# Arhgef2, Rho guanine nucleotide exchange factor 2, Mus musculus [Q60875] (entries 1 to 226 of 453)

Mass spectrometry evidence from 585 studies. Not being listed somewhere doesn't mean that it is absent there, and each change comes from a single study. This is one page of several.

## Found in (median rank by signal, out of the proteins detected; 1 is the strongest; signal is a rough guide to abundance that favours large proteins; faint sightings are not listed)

* activated CD4+ T cells	no. 170 of 4600 (2 studies)
* B16-F10 cells	no. 340 of 7400 (1 study)
* muscle satellite cells	no. 230 of 2700 (1 study)
* NSC-34 cells	no. 390 of 6300 (1 study)
* blood progenitor cells	no. 530 of 8300 (1 study)
* ML-1 cells	no. 500 of 7000 (1 study)
* B16 cells	no. 460 of 5600 (1 study)
* induced regulatory T cells	no. 380 of 3800 (1 study)
* E0771 cells	no. 500 of 6000 (1 study)
* MH22a cells	no. 530 of 6300 (1 study)
* prefrontal cortex	no. 590 of 5600 (4 studies, 350 to 900)
* fibroblasts	no. 640 of 6400 (2 studies, 470 to 810)
* LM3 cells	no. 610 of 5800 (1 study)
* thalamus	no. 760 of 8800 (1 study)
* embryo head	no. 700 of 7400 (1 study)
* lymph node T cells	no. 690 of 7000 (1 study)
* AML cells	no. 650 of 5600 (1 study)
* Hoxb8 progenitor cells	no. 600 of 4800 (1 study)
* lung tumor	no. 630 of 5000 (2 studies, 510 to 750)
* naive CD4+ T cells	no. 560 of 3800 (3 studies, 270 to 1700)
* bone marrow neutrophils	no. 590 of 4000 (3 studies, 570 to 630)
* hematopoietic stem cells	no. 650 of 4900 (2 studies, 330 to 960)
* hippocampal slice culture	no. 390 of 1800 (1 study)
* spinal cord neural stem cells	no. 730 of 5400 (1 study)
* primary myoblasts	no. 720 of 5000 (2 studies, 690 to 750)
* somites	no. 880 of 7500 (1 study)
* J774A.1 cells	no. 780 of 5900 (1 study)
* RAW264.7 cells	no. 750 of 5300 (3 studies, 570 to 1100)
* preMegE bone marrow progenitors	no. 680 of 4200 (1 study)
* anterior presomitic mesoderm	no. 920 of 7500 (1 study)
* cytotoxic T cells	no. 870 of 6600 (5 studies, 720 to 880)
* posterior presomitic mesoderm	no. 930 of 7400 (1 study)
* MutuDC cells	no. 870 of 6400 (1 study)
* Hoxb8-derived neutrophils	no. 680 of 3900 (1 study)
* N9 microglia	no. 880 of 6300 (1 study)
* lineage-negative bone marrow cells	no. 710 of 4000 (1 study)
* iKras PDAC cells	no. 810 of 5100 (1 study)
* BMA3.1A7 cells	no. 840 of 5500 (1 study)
* bone marrow inflammatory monocytes	no. 920 of 6700 (1 study)
* cerebral cortex	no. 760 of 4500 (15 studies, middle half 590 to 1100)
* retinal progenitor cells	no. 790 of 4700 (1 study)
* leukemia stem cells	no. 910 of 6100 (2 studies, 710 to 1100)
* blood basophils	no. 710 of 3700 (1 study)
* osteoclasts	no. 700 of 3400 (1 study)
* Ba/F3 cells	no. 840 of 4900 (3 studies, 800 to 840)
* KP-1 cells	no. 730 of 3600 (1 study)
* mast cells	no. 980 of 6600 (1 study)
* hippocampus	no. 790 of 4300 (42 studies, middle half 640 to 1100)
* natural killer cells	no. 840 of 4600 (1 study)
* brain interstitial fluid	no. 280 of 510 (1 study)
* muscle stem cells	no. 950 of 5900 (2 studies, 560 to 1300)
* preosteoclasts	no. 930 of 5600 (1 study)
* Th2 cells	no. 1100 of 7200 (2 studies, 960 to 1200)
* LLC cells	no. 940 of 5500 (1 study)
* preCFU-E bone marrow progenitors	no. 850 of 4400 (1 study)
* Hoxb8-derived macrophages	no. 840 of 4300 (1 study)
* head	no. 990 of 5800 (1 study)
* spinal cord macrophages	no. 1200 of 8400 (1 study)
* alveolar macrophages	no. 840 of 4000 (1 study)
* bEnd.3 cells	no. 970 of 5300 (2 studies, 830 to 1100)
* forebrain	no. 1200 of 7600 (1 study)
* spleen B cells	no. 1100 of 5900 (2 studies, 1000 to 1100)
* dentate gyrus	no. 850 of 3800 (2 studies, 530 to 1200)
* embryonic fibroblasts	no. 1100 of 5900 (22 studies, middle half 890 to 1500)
* lung tumor-derived cells	no. 590 of 1800 (1 study)
* spermatogonia	no. 1100 of 5900 (2 studies, 620 to 1500)
* dorsal root ganglion macrophages	no. 600 of 1900 (1 study)
* bone marrow monocytes	no. 910 of 4100 (1 study)
* blood myeloid cells	no. 1100 of 6000 (1 study)
* immortalized bone marrow-derived macrophages	no. 950 of 4400 (5 studies, 720 to 1100)
* activated B cells	no. 1300 of 7800 (2 studies, 1200 to 1400)
* cortical neurons (Mus musculus with West Nile virus)	no. 1000 of 4800 (1 study)
* glomeruli	no. 1400 of 9700 (1 study)
* embryo	no. 1100 of 5700 (1 study)
* striatum	no. 1100 of 4900 (10 studies, middle half 780 to 1300)
* Hoxb8-FL cells	no. 790 of 2600 (1 study)
* bone marrow-derived macrophages	no. 1000 of 4300 (12 studies, middle half 820 to 1300)
* CD8+ T cells	no. 1300 of 6500 (15 studies, middle half 970 to 1500)
* C2C12 myotubes	no. 950 of 3700 (4 studies, 670 to 1300)
* neocortex	no. 1100 of 5100 (1 study)
* B cells	no. 1200 of 6000 (3 studies, 550 to 1500)
* mIMCD-3 cells	no. 1100 of 5100 (2 studies, 560 to 1700)
* bone marrow-derived dendritic cells	no. 890 of 3200 (1 study)
* cancer-associated fibroblasts	no. 1200 of 5500 (1 study)
* immortalized macrophages	no. 920 of 3400 (2 studies, 640 to 1200)
* bone marrow pro/pre-B cells	no. 1000 of 4200 (1 study)
* cortical astrocytes	no. 1300 of 6500 (1 study)
* mixed forebrain culture	no. 910 of 3300 (1 study)
* brain	no. 1100 of 4400 (44 studies, middle half 770 to 1500)
* C2C12 cells	no. 1300 of 6100 (2 studies, 1200 to 1300)
* embryonic cerebral cortex	no. 1300 of 6200 (2 studies, 1200 to 1300)
* diaphragm	no. 1300 of 6100 (1 study)
* inhibitory forebrain neurons	no. 1000 of 3800 (1 study)
* liver sinusoidal endothelial cells	no. 1300 of 6500 (1 study)
* femur	no. 1300 of 6200 (1 study)
* activated splenocytes	no. 1200 of 5000 (1 study)
* KPK cells	no. 1000 of 3700 (1 study)
* GT1-7 cells	no. 1000 of 3700 (1 study)
* pre-B cells	no. 940 of 3100 (1 study)
* Neuro-2a cells	no. 1400 of 6900 (3 studies, 900 to 1500)
* CD4+ T cells	no. 1400 of 7100 (7 studies, 280 to 2100)
* T cells	no. 1400 of 6100 (3 studies, 1100 to 1600)
* fetal liver HSPCs	no. 1100 of 3800 (1 study)
* small cell lung cancer cells	no. 1300 of 5700 (1 study)
* Th17 cells	no. 1200 of 4600 (2 studies, 450 to 1900)
* tail tendon	no. 850 of 2300 (1 study)
* T-cell blasts	no. 1100 of 4100 (1 study)
* liver endothelial cells	no. 1100 of 4100 (1 study)
* thymus	no. 1600 of 7800 (3 studies, 910 to 2200)
* lung adenocarcinoma cells	no. 1300 of 5500 (1 study)
* forebrain excitatory neurons	no. 1200 of 4700 (1 study)
* forearm bone	no. 1400 of 6400 (1 study)
* dentate gyrus granule cell layer	no. 1100 of 3700 (1 study)
* NIH-3T3 cells	no. 1300 of 4900 (7 studies, 880 to 1600)
* lung	no. 1400 of 5700 (18 studies, middle half 1200 to 1600)
* cultured microglia	no. 1500 of 7000 (1 study)
* reprogrammed hepatocytes	no. 1100 of 3800 (1 study)
* glomerular endothelial cells	no. 1200 of 4000 (1 study)
* lung neutrophils	no. 1200 of 4000 (2 studies, 1100 to 1300)
* hippocampal CA pyramidal cell layer	no. 1100 of 3800 (1 study)
* BV-2 cells	no. 1500 of 6100 (4 studies, 770 to 1800)
* pericytes	no. 1300 of 5000 (1 study)
* synovial fluid cells	no. 1100 of 3100 (1 study)
* cardiac outflow tract	no. 1500 of 6200 (1 study)
* frontal cortex	no. 1400 of 5400 (2 studies, 720 to 2100)
* cardiac endothelial cells	no. 880 of 2100 (1 study)
* tenocytes	no. 1500 of 6200 (1 study)
* splenic red pulp macrophages	no. 1500 of 6400 (1 study)
* hematopoietic progenitor cells	no. 1600 of 6600 (1 study)
* cortical neurons	no. 1400 of 5500 (7 studies, 1000 to 3300)
* cone photoreceptors	no. 660 of 1100 (1 study)
* kidney glomerulus	no. 1900 of 8800 (1 study)
* hippocampal neurons	no. 1700 of 7300 (2 studies, 1300 to 2100)
* pelvis	no. 1600 of 6100 (1 study)
* CLU177 cells	no. 1300 of 4100 (1 study)
* macrophages	no. 1500 of 5500 (2 studies, 910 to 2100)
* nucleus accumbens	no. 1200 of 3600 (2 studies, 740 to 1700)
* cortex	no. 1200 of 3400 (4 studies, 710 to 4300)
* pancreatic cancer organoids	no. 1500 of 5100 (1 study)
* alveolar type 2 cells	no. 1300 of 3700 (1 study)
* bone marrow	no. 1400 of 4400 (4 studies, 1000 to 1500)
* calvaria	no. 1400 of 4600 (1 study)
* naive CD8+ T cells	no. 1500 of 4700 (2 studies, 1400 to 1600)
* RAW264.7 cells (Mus musculus with Streptococcus suis)	no. 1100 of 2800 (1 study)
* podocytes	no. 1600 of 5500 (2 studies, 890 to 2300)
* spleen	no. 1700 of 6300 (12 studies, middle half 1400 to 2000)
* γδT17 cells	no. 1700 of 6100 (1 study)
* thoracic aorta	no. 1900 of 7900 (1 study)
* kidney medullary cells	no. 1400 of 4200 (1 study)
* TtT/GF cells	no. 980 of 2000 (1 study)
* gonadal white adipocytes	no. 1900 of 7600 (1 study)
* olfactory bulb	no. 1400 of 3600 (3 studies, 870 to 2500)
* aortic arch	no. 940 of 1700 (1 study)
* corpus callosum	no. 1600 of 5100 (2 studies, 620 to 2700)
* IMG microglial cells	no. 2000 of 7700 (2 studies, 1800 to 2300)
* CT26 cells	no. 1100 of 2100 (1 study)
* LSK hematopoietic stem and progenitor cells	no. 930 of 1500 (1 study)
* Pfa1 cells	no. 1500 of 4100 (1 study)
* Pfa1 embryonic fibroblasts	no. 1100 of 1900 (1 study)
* gastruloids	no. 1700 of 5000 (1 study)
* MEF cells	no. 1800 of 5100 (1 study)
* neural stem cells	no. 1600 of 4000 (3 studies, 1100 to 1700)
* peritoneal mast cells	no. 1700 of 4700 (1 study)
* MPC3 cells	no. 1300 of 2500 (1 study)
* aorta	no. 1700 of 4400 (3 studies, 1700 to 2500)
* neural progenitor cells	no. 1800 of 4600 (2 studies, 1400 to 2100)
* lung fibroblasts	no. 2200 of 7100 (1 study)
* spermatocytes	no. 2200 of 7000 (1 study)
* liver-recruited macrophages	no. 1800 of 4600 (1 study)
* peritoneal exudate cells	no. 1800 of 4700 (1 study)
* motor cortex	no. 1200 of 2100 (1 study)
* RIL-175 cells	no. 1200 of 1900 (1 study)
* lymph node fibroblastic reticular cells	no. 1400 of 2800 (1 study)
* microglia	no. 2000 of 5600 (10 studies, middle half 1800 to 2500)
* pancreatic cancer cells	no. 2300 of 7100 (1 study)
* glomerulus	no. 2000 of 5100 (4 studies, 1800 to 2400)
* retina	no. 2300 of 6700 (4 studies, 1300 to 3900)
* medial prefrontal cortex	no. 1400 of 2400 (1 study)
* mammary tumor cells	no. 1400 of 2700 (1 study)
* brain endothelial cells	no. 1700 of 3700 (6 studies, 440 to 2200)
* bone marrow-derived macrophages (Mus musculus with Mycobacterium avium)	no. 1300 of 2100 (1 study)
* testis	no. 2300 of 6600 (6 studies, 1600 to 5000)
* mesangial cells	no. 1700 of 3500 (1 study)
* AML12 cells	no. 2200 of 5800 (2 studies, 1700 to 2600)
* aortic root	no. 1400 of 2400 (1 study)
* CGR8 cells	no. 2200 of 6000 (1 study)
* cecal submucosal edema	no. 1300 of 2100 (1 study)
* cortico-hippocampal neurons	no. 1800 of 3800 (1 study)
* gastric epithelial cells	no. 1900 of 4400 (1 study)
* marginal zone B cells	no. 2000 of 4900 (1 study)
* splenic marginal zone B cells	no. 2100 of 4900 (1 study)
* embryonic stem cells	no. 2100 of 5000 (23 studies, middle half 1600 to 2500)
* pluripotent stem cells	no. 2500 of 7000 (1 study)
* colon	no. 2600 of 7500 (5 studies, 1700 to 4100)
* hypothalamus	no. 2400 of 6300 (5 studies, 2100 to 3400)
* activated T cells	no. 1400 of 2300 (1 study)
* cortical cultures	no. 1600 of 2700 (2 studies, 600 to 2500)
* pancreatic epithelial cells	no. 2200 of 5400 (1 study)
* cerebellum	no. 2400 of 6000 (7 studies, 2000 to 3900)
* forepaw	no. 1800 of 3500 (1 study)
* 3T3-L1 adipocytes	no. 1700 of 3000 (1 study)
* NCU10K cells	no. 1900 of 3600 (1 study)
* heart left ventricle	no. 2200 of 5000 (3 studies, 1800 to 2800)
* peritoneal macrophages	no. 2600 of 6800 (1 study)
* cerebral microvessels	no. 1500 of 2300 (1 study)
* jejunum	no. 2400 of 5400 (3 studies, 2200 to 3400)
* superior mesenteric artery	no. 1600 of 2400 (1 study)
* back skin	no. 2000 of 3600 (1 study)
* round spermatids	no. 2600 of 6100 (2 studies, 2300 to 2800)
* stomach	no. 2900 of 7700 (3 studies, 2500 to 3700)
* cortical GFP-negative cells	no. 2100 of 3900 (2 studies, 1900 to 2200)
* skin fibroblasts	no. 2500 of 5400 (1 study)
* heart	no. 2300 of 4600 (13 studies, middle half 1900 to 3000)
* skeletal muscle	no. 2800 of 6500 (3 studies, 2100 to 2900)
* colon (Mus musculus with Citrobacter rodentium)	no. 2300 of 4700 (1 study)
* granulosa cells	no. 1900 of 3200 (1 study)
* visceral adipose tissue	no. 3200 of 8700 (1 study)
* neuroblastoma tumor	no. 3100 of 8200 (2 studies, 2600 to 3700)
* circle of Willis	no. 2200 of 4000 (1 study)
* ileum	no. 2700 of 6100 (1 study)
* cardiomyocytes	no. 2600 of 5500 (1 study)
* subcutaneous adipose tissue	no. 3200 of 8700 (1 study)
* kidney tubules	no. 2700 of 6100 (2 studies, 2700 to 2800)
* calvarial osteoblasts	no. 2500 of 4800 (1 study)
* primary neurons	no. 3400 of 9200 (1 study)
* kidney	no. 2700 of 5800 (14 studies, middle half 2400 to 2900)